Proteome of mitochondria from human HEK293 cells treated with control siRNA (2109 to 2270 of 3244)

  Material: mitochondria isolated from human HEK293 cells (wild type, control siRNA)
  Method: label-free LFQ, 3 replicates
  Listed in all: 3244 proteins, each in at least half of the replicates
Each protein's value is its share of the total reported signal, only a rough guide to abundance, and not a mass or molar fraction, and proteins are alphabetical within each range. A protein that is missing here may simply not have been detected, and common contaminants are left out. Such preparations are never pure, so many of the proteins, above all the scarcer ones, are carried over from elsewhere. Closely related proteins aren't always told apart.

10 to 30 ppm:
{"gene": "ABCB1", "protein_name": "ATP-dependent translocase ABCB1", "annotated_in": "cell membrane and apical cell membrane"}
{"gene": "ABHD16A", "protein_name": "Phosphatidylserine lipase ABHD16A", "annotated_in": "membrane"}
{"gene": "ABR", "protein_name": "Active breakpoint cluster region-related protein", "annotated_in": "cell projection and dendritic spine"}
{"gene": "ACACA", "protein_name": "Acetyl-CoA carboxylase 1", "annotated_in": "cytoplasm and cytosol"}
{"gene": "ACTL6A", "protein_name": "Actin-like protein 6A", "annotated_in": "nucleus"}
{"gene": "AGFG1", "protein_name": "Arf-GAP domain and FG repeat-containing protein 1", "annotated_in": "nucleus and cytoplasmic vesicle"}
{"gene": "AKR1B1", "protein_name": "Aldo-keto reductase family 1 member B1", "annotated_in": "cytoplasm"}
{"gene": "ALG6", "protein_name": "Dolichyl pyrophosphate Man9GlcNAc2 alpha-1,3-glucosyltransferase", "annotated_in": "endoplasmic reticulum"}
{"gene": "ALKBH7", "protein_name": "Alpha-ketoglutarate-dependent dioxygenase alkB homolog 7, mitochondrial", "annotated_in": "mitochondrion"}
{"gene": "ANKFY1", "protein_name": "Rabankyrin-5", "annotated_in": "cytoplasm and endosome membrane"}
{"gene": "ANP32E", "protein_name": "Acidic leucine-rich nuclear phosphoprotein 32 family member E", "annotated_in": "cytoplasm and nucleus"}
{"gene": "AP3B1", "protein_name": "AP-3 complex subunit beta-1", "annotated_in": "cytoplasmic vesicle and clathrin-coated vesicle membrane"}
{"gene": "ARFIP2", "protein_name": "Arfaptin-2", "annotated_in": "Golgi"}
{"gene": "ARL15", "protein_name": "ADP-ribosylation factor-like protein 15", "annotated_in": ""}
{"gene": "ARL2", "protein_name": "ADP-ribosylation factor-like protein 2", "annotated_in": "mitochondrion and cytoplasm"}
{"gene": "ARL3", "protein_name": "ADP-ribosylation factor-like protein 3", "annotated_in": "Golgi and cytoplasm"}
{"gene": "ARMCX2", "protein_name": "Armadillo repeat-containing X-linked protein 2", "annotated_in": "mitochondrion"}
{"gene": "ARSA", "protein_name": "Arylsulfatase A", "annotated_in": "endoplasmic reticulum and lysosome"}
{"gene": "ATP23", "protein_name": "Mitochondrial inner membrane protease ATP23 homolog", "annotated_in": ""}
{"gene": "ATP6V0A2", "protein_name": "V-type proton ATPase 116 kDa subunit a 2", "annotated_in": "cell membrane and endosome membrane"}
{"gene": "ATRN", "protein_name": "Attractin", "annotated_in": "cell membrane and secreted"}
{"gene": "ATXN10", "protein_name": "Ataxin-10", "annotated_in": "cytoplasm and perinuclear region"}
{"gene": "BAG6", "protein_name": "Large proline-rich protein BAG6", "annotated_in": "cytoplasm and cytosol"}
{"gene": "BLVRA", "protein_name": "Biliverdin reductase A", "annotated_in": "cytoplasm and cytosol"}
{"gene": "BLVRB", "protein_name": "Flavin reductase (NADPH)", "annotated_in": "cytoplasm"}
{"gene": "BORCS6", "protein_name": "BLOC-1-related complex subunit 6", "annotated_in": "lysosome"}
{"gene": "CAMK2D", "protein_name": "Calcium/calmodulin-dependent protein kinase type II subunit delta", "annotated_in": "cell membrane and sarcolemma"}
{"gene": "CAVIN1", "protein_name": "Caveolae-associated protein 1", "annotated_in": "membrane and caveola"}
{"gene": "CDC42BPA", "protein_name": "Serine/threonine-protein kinase MRCK alpha", "annotated_in": "cytoplasm and cell projection"}
{"gene": "CLTB", "protein_name": "Clathrin light chain B", "annotated_in": "cytoplasmic vesicle membrane and membrane"}
{"gene": "CMPK1", "protein_name": "UMP-CMP kinase", "annotated_in": "nucleus and cytoplasm"}
{"gene": "CNOT1", "protein_name": "CCR4-NOT transcription complex subunit 1", "annotated_in": "cytoplasm and p-body"}
{"gene": "COL14A1", "protein_name": "Collagen alpha-1(XIV) chain", "annotated_in": "secreted and extracellular space"}
{"gene": "COMMD2", "protein_name": "COMM domain-containing protein 2", "annotated_in": "cytoplasm"}
{"gene": "COPS2", "protein_name": "COP9 signalosome complex subunit 2", "annotated_in": "cytoplasm and nucleus"}
{"gene": "COX18", "protein_name": "Cytochrome c oxidase assembly protein COX18, mitochondrial", "annotated_in": "mitochondrion"}
{"gene": "CPS1", "protein_name": "Carbamoyl-phosphate synthase [ammonia], mitochondrial", "annotated_in": "mitochondrion and nucleus"}
{"gene": "CRAT", "protein_name": "Carnitine O-acetyltransferase", "annotated_in": "endoplasmic reticulum and peroxisome"}
{"gene": "CSK", "protein_name": "Tyrosine-protein kinase CSK", "annotated_in": "cytoplasm and cell membrane"}
{"gene": "CTNNAL1", "protein_name": "Alpha-catulin", "annotated_in": "cytoplasm and cytoskeleton"}
{"gene": "CUX1", "protein_name": "Homeobox protein cut-like 1", "annotated_in": "nucleus"}
{"gene": "DCTPP1", "protein_name": "dCTP pyrophosphatase 1", "annotated_in": "mitochondrion and nucleus"}
{"gene": "DMD", "protein_name": "Dystrophin", "annotated_in": "cell membrane and sarcolemma"}
{"gene": "DNAJB1", "protein_name": "DnaJ homolog subfamily B member 1", "annotated_in": "cytoplasm and nucleus"}
{"gene": "DPYSL5", "protein_name": "Dihydropyrimidinase-related protein 5", "annotated_in": "cytoplasm"}
{"gene": "DST", "protein_name": "Dystonin", "annotated_in": "cytoplasm and cytoskeleton"}
{"gene": "EIF4E", "protein_name": "Eukaryotic translation initiation factor 4E", "annotated_in": "cytoplasm and p-body"}
{"gene": "EIF5B", "protein_name": "Eukaryotic translation initiation factor 5B", "annotated_in": "cytoplasm"}
{"gene": "EPDR1", "protein_name": "Mammalian ependymin-related protein 1", "annotated_in": "lysosome and secreted"}
{"gene": "EPS8", "protein_name": "Epidermal growth factor receptor kinase substrate 8", "annotated_in": "cytoplasm and cell cortex"}
{"gene": "ERBB2", "protein_name": "Receptor tyrosine-protein kinase erbB-2", "annotated_in": "cell membrane and cell projection"}
{"gene": "ERGIC2", "protein_name": "Endoplasmic reticulum-Golgi intermediate compartment protein 2", "annotated_in": "endoplasmic reticulum and Golgi"}
{"gene": "ERI3", "protein_name": "ERI1 exoribonuclease 3", "annotated_in": ""}
{"gene": "FABP5", "protein_name": "Fatty acid-binding protein 5", "annotated_in": "cytoplasm and nucleus"}
{"gene": "FASTKD1", "protein_name": "FAST kinase domain-containing protein 1, mitochondrial", "annotated_in": "mitochondrion"}
{"gene": "FBL", "protein_name": "rRNA 2'-O-methyltransferase fibrillarin", "annotated_in": "nucleus and nucleolus"}
{"gene": "FMNL2", "protein_name": "Formin-like protein 2", "annotated_in": "cytoplasm"}
{"gene": "FXR1", "protein_name": "RNA-binding protein FXR1", "annotated_in": "cytoplasm and cytoplasmic ribonucleoprotein granule"}
{"gene": "GLB1L2", "protein_name": "Beta-galactosidase-1-like protein 2", "annotated_in": "secreted"}
{"gene": "GOLGA4", "protein_name": "Golgin subfamily A member 4", "annotated_in": "cytoplasm and Golgi"}
{"gene": "GOSR1", "protein_name": "Golgi SNAP receptor complex member 1", "annotated_in": "Golgi"}
{"gene": "GPD1L", "protein_name": "Glycerol-3-phosphate dehydrogenase 1-like protein", "annotated_in": "cytoplasm"}
{"gene": "GXYLT1", "protein_name": "Glucoside xylosyltransferase 1", "annotated_in": "membrane"}
{"gene": "HNRNPUL1", "protein_name": "Heterogeneous nuclear ribonucleoprotein U-like protein 1", "annotated_in": "nucleus"}
{"gene": "IDH1", "protein_name": "Isocitrate dehydrogenase [NADP] cytoplasmic", "annotated_in": "cytoplasm and cytosol"}
{"gene": "IGF1R", "protein_name": "Insulin-like growth factor 1 receptor", "annotated_in": "cell membrane"}
{"gene": "IQGAP3", "protein_name": "Ras GTPase-activating-like protein IQGAP3", "annotated_in": ""}
{"gene": "ITGA1", "protein_name": "Integrin alpha-1", "annotated_in": "membrane"}
{"gene": "ITGA4", "protein_name": "Integrin alpha-4", "annotated_in": "membrane"}
{"gene": "ITGA5", "protein_name": "Integrin alpha-5", "annotated_in": "cell membrane and cell junction"}
{"gene": "KIDINS220", "protein_name": "Kinase D-interacting substrate of 220 kDa", "annotated_in": "membrane and late endosome"}
{"gene": "KIF4A/KIF4B", "protein_name": "Chromosome-associated kinesin KIF4A", "annotated_in": "nucleus and cytoplasm"}
{"gene": "LANCL1", "protein_name": "Glutathione S-transferase LANCL1", "annotated_in": "cytoplasm and cell membrane"}
{"gene": "LIG3", "protein_name": "DNA ligase 3", "annotated_in": "mitochondrion and nucleus"}
{"gene": "LRRC8C", "protein_name": "Volume-regulated anion channel subunit LRRC8C", "annotated_in": "cell membrane and endoplasmic reticulum"}
{"gene": "LYPLAL1", "protein_name": "Lysophospholipase-like protein 1", "annotated_in": "cytoplasm and cytosol"}
{"gene": "MAN1A2", "protein_name": "Mannosyl-oligosaccharide 1,2-alpha-mannosidase IB", "annotated_in": "Golgi"}
{"gene": "MAP2K1", "protein_name": "Dual specificity mitogen-activated protein kinase kinase 1", "annotated_in": "cytoplasm and cytoskeleton"}
{"gene": "MCM5", "protein_name": "DNA replication licensing factor MCM5", "annotated_in": "nucleus and chromosome"}
{"gene": "MCM7", "protein_name": "DNA replication licensing factor MCM7", "annotated_in": "nucleus and chromosome"}
{"gene": "MMP24OS", "protein_name": "Protein MMP24OS", "annotated_in": ""}
{"gene": "MPV17", "protein_name": "Mitochondrial inner membrane protein Mpv17", "annotated_in": "mitochondrion"}
{"gene": "MTFR1", "protein_name": "Mitochondrial fission regulator 1", "annotated_in": "mitochondrion"}
{"gene": "MTIF3", "protein_name": "Translation initiation factor IF-3, mitochondrial", "annotated_in": "mitochondrion"}
{"gene": "MTOR", "protein_name": "Serine/threonine-protein kinase mTOR", "annotated_in": "lysosome and endoplasmic reticulum"}
{"gene": "MTPN", "protein_name": "Myotrophin", "annotated_in": "cytoplasm and nucleus"}
{"gene": "NAGA", "protein_name": "Alpha-N-acetylgalactosaminidase", "annotated_in": "lysosome"}
{"gene": "NCAPD2", "protein_name": "Condensin complex subunit 1", "annotated_in": "nucleus and cytoplasm"}
{"gene": "NF2", "protein_name": "Merlin", "annotated_in": "cell projection and filopodium membrane"}
{"gene": "NIBAN2", "protein_name": "Protein Niban 2", "annotated_in": "cytoplasm and cytosol"}
{"gene": "NME3", "protein_name": "Nucleoside diphosphate kinase 3", "annotated_in": "mitochondrion and cytoplasm"}
{"gene": "NRP1", "protein_name": "Neuropilin-1", "annotated_in": "secreted and mitochondrion"}
{"gene": "PAK2", "protein_name": "Serine/threonine-protein kinase PAK 2", "annotated_in": "cytoplasm and nucleus"}
{"gene": "PDIA5", "protein_name": "Protein disulfide-isomerase A5", "annotated_in": "endoplasmic reticulum"}
{"gene": "PDZD8", "protein_name": "PDZ domain-containing protein 8", "annotated_in": "endoplasmic reticulum"}
{"gene": "PFKM", "protein_name": "ATP-dependent 6-phosphofructokinase, muscle type", "annotated_in": "cytoplasm"}
{"gene": "PGS1", "protein_name": "CDP-diacylglycerol--glycerol-3-phosphate 3-phosphatidyltransferase, mitochondrial", "annotated_in": "mitochondrion"}
{"gene": "PIEZO1", "protein_name": "Piezo-type mechanosensitive ion channel component 1", "annotated_in": "endoplasmic reticulum and cell membrane"}
{"gene": "PIGT", "protein_name": "GPI-anchor transamidase component PIGT", "annotated_in": "endoplasmic reticulum"}
{"gene": "PKP4", "protein_name": "Plakophilin-4", "annotated_in": "cell junction and desmosome"}
{"gene": "PLCB3", "protein_name": "1-phosphatidylinositol 4,5-bisphosphate phosphodiesterase beta-3", "annotated_in": "cytoplasm and membrane"}
{"gene": "PLK1", "protein_name": "Serine/threonine-protein kinase PLK1", "annotated_in": "nucleus and chromosome"}
{"gene": "PPFIBP1", "protein_name": "Liprin-beta-1", "annotated_in": "cytoplasm and cell cortex"}
{"gene": "PPP2R2A", "protein_name": "Serine/threonine-protein phosphatase 2A 55 kDa regulatory subunit B alpha isoform", "annotated_in": ""}
{"gene": "PRPSAP2", "protein_name": "Phosphoribosyl pyrophosphate synthase-associated protein 2", "annotated_in": ""}
{"gene": "PSEN1", "protein_name": "Presenilin-1", "annotated_in": "endoplasmic reticulum and Golgi"}
{"gene": "PSMC3", "protein_name": "26S proteasome regulatory subunit 6A", "annotated_in": "cytoplasm and nucleus"}
{"gene": "PSMC5", "protein_name": "26S proteasome regulatory subunit 8", "annotated_in": "cytoplasm and nucleus"}
{"gene": "PSMD1", "protein_name": "26S proteasome non-ATPase regulatory subunit 1", "annotated_in": ""}
{"gene": "PSMD13", "protein_name": "26S proteasome non-ATPase regulatory subunit 13", "annotated_in": ""}
{"gene": "PSMD3", "protein_name": "26S proteasome non-ATPase regulatory subunit 3", "annotated_in": ""}
{"gene": "RAB27A", "protein_name": "Ras-related protein Rab-27A", "annotated_in": "membrane and melanosome"}
{"gene": "RBFA", "protein_name": "Putative ribosome-binding factor A, mitochondrial", "annotated_in": "mitochondrion"}
{"gene": "RBM3", "protein_name": "RNA-binding protein 3", "annotated_in": "nucleus and cytoplasm"}
{"gene": "RBM4/RBM4B", "protein_name": "RNA-binding protein 4", "annotated_in": "nucleus and nucleolus"}
{"gene": "REEP4", "protein_name": "Receptor expression-enhancing protein 4", "annotated_in": "endoplasmic reticulum"}
{"gene": "REXO2", "protein_name": "Oligoribonuclease, mitochondrial", "annotated_in": "mitochondrion and cytoplasm"}
{"gene": "RFC3", "protein_name": "Replication factor C subunit 3", "annotated_in": "nucleus"}
{"gene": "RLIG1", "protein_name": "RNA ligase 1", "annotated_in": ""}
{"gene": "RMND1", "protein_name": "Required for meiotic nuclear division protein 1 homolog", "annotated_in": "mitochondrion"}
{"gene": "RNH1", "protein_name": "Ribonuclease inhibitor", "annotated_in": "cytoplasm and nucleus"}
{"gene": "RP2", "protein_name": "Protein XRP2", "annotated_in": "cell membrane and cell projection"}
{"gene": "RPA2", "protein_name": "Replication protein A 32 kDa subunit", "annotated_in": "nucleus and pml body"}
{"gene": "SDE2", "protein_name": "Splicing regulator SDE2", "annotated_in": "nucleus and cytoplasm"}
{"gene": "SELENOO", "protein_name": "Protein adenylyltransferase SelO, mitochondrial", "annotated_in": "mitochondrion"}
{"gene": "SFT2D3", "protein_name": "Vesicle transport protein SFT2C", "annotated_in": "membrane"}
{"gene": "SGPL1", "protein_name": "Sphingosine-1-phosphate lyase 1", "annotated_in": "endoplasmic reticulum"}
{"gene": "SIL1", "protein_name": "Nucleotide exchange factor SIL1", "annotated_in": "endoplasmic reticulum"}
{"gene": "SKIC8", "protein_name": "Superkiller complex protein 8", "annotated_in": "nucleus and cytoplasm"}
{"gene": "SLC25A21", "protein_name": "Mitochondrial 2-oxodicarboxylate carrier", "annotated_in": "mitochondrion"}
{"gene": "SLC38A1", "protein_name": "Sodium-coupled neutral amino acid symporter 1", "annotated_in": "cell membrane"}
{"gene": "SLMAP", "protein_name": "Sarcolemmal membrane-associated protein", "annotated_in": "cell membrane and sarcolemma"}
{"gene": "SMARCC2", "protein_name": "SWI/SNF complex subunit SMARCC2", "annotated_in": "nucleus"}
{"gene": "SMPDL3B", "protein_name": "Acid sphingomyelinase-like phosphodiesterase 3b", "annotated_in": "secreted and cell membrane"}
{"gene": "SNAP29", "protein_name": "Synaptosomal-associated protein 29", "annotated_in": "cytoplasm and Golgi"}
{"gene": "SNX27", "protein_name": "Sorting nexin-27", "annotated_in": "early endosome membrane and cytoplasm"}
{"gene": "SORT1", "protein_name": "Sortilin", "annotated_in": "Golgi and endosome membrane"}
{"gene": "SRC", "protein_name": "Proto-oncogene tyrosine-protein kinase Src", "annotated_in": "cell membrane and mitochondrion"}
{"gene": "STAU1", "protein_name": "Double-stranded RNA-binding protein Staufen homolog 1", "annotated_in": "cytoplasm and rough endoplasmic reticulum"}
{"gene": "STX5", "protein_name": "Syntaxin-5", "annotated_in": "endoplasmic reticulum and Golgi"}
{"gene": "TAP1", "protein_name": "Antigen peptide transporter 1", "annotated_in": "endoplasmic reticulum"}
{"gene": "TAPBP", "protein_name": "Tapasin", "annotated_in": "endoplasmic reticulum"}
{"gene": "TMED1", "protein_name": "Transmembrane emp24 domain-containing protein 1", "annotated_in": "cell membrane and endoplasmic reticulum"}
{"gene": "TMEM209", "protein_name": "Transmembrane protein 209", "annotated_in": "membrane and nucleus"}
{"gene": "TMEM222", "protein_name": "Transmembrane protein 222", "annotated_in": "membrane and cell projection"}
{"gene": "TMEM70", "protein_name": "Transmembrane protein 70, mitochondrial", "annotated_in": "mitochondrion"}
{"gene": "TMX2", "protein_name": "Thioredoxin-related transmembrane protein 2", "annotated_in": "endoplasmic reticulum and mitochondrion"}
{"gene": "TPP2", "protein_name": "Tripeptidyl-peptidase 2", "annotated_in": "cytoplasm and nucleus"}
{"gene": "TRAM1", "protein_name": "Translocating chain-associated membrane protein 1", "annotated_in": "endoplasmic reticulum"}
{"gene": "TUBB6", "protein_name": "Tubulin beta-6 chain", "annotated_in": "cytoplasm and cytoskeleton"}
{"gene": "UBA2", "protein_name": "SUMO-activating enzyme subunit 2", "annotated_in": "cytoplasm and nucleus"}
{"gene": "UBAC2", "protein_name": "Ubiquitin-associated domain-containing protein 2", "annotated_in": "endoplasmic reticulum"}
{"gene": "UBE2D2/UBE2D3/UBE2D4/…", "protein_name": "Ubiquitin-conjugating enzyme E2 D2", "annotated_in": ""}
{"gene": "UBE2J1", "protein_name": "Ubiquitin-conjugating enzyme E2 J1", "annotated_in": "endoplasmic reticulum"}
{"gene": "UBXN1", "protein_name": "UBX domain-containing protein 1", "annotated_in": "cytoplasm"}
{"gene": "UHRF1", "protein_name": "E3 ubiquitin-protein ligase UHRF1", "annotated_in": "nucleus"}
{"gene": "VIPAS39", "protein_name": "Spermatogenesis-defective protein 39 homolog", "annotated_in": "cytoplasm and cytoplasmic vesicle"}
{"gene": "VKORC1L1", "protein_name": "Vitamin K epoxide reductase complex subunit 1-like protein 1", "annotated_in": "endoplasmic reticulum"}
{"gene": "VPS29", "protein_name": "Vacuolar protein sorting-associated protein 29", "annotated_in": "cytoplasm and membrane"}
{"gene": "WASHC2A/WASHC2C", "protein_name": "WASH complex subunit 2A", "annotated_in": "early endosome membrane and cell membrane"}
{"gene": "XRN2", "protein_name": "5'-3' exoribonuclease 2", "annotated_in": "nucleus and nucleolus"}
{"gene": "YRDC", "protein_name": "Threonylcarbamoyl-AMP synthase", "annotated_in": "cytoplasm and mitochondrion"}